**Ribosomal protein S5/Elongation factor G/III/V family protein (MGH6.2), Arabidopsis thaliana [F4JB05]**

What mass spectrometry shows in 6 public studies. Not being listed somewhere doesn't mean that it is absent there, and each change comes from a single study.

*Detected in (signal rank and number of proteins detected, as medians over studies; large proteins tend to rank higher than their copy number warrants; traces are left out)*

rosette — rank 870 of 1600 (1 study)
seedling — rank 1900 of 3800 (3 studies, 1000 to 2100)
mature pollen — rank 2500 of 3700 (1 study)
whole plant — rank 6700 of 10000 (1 study)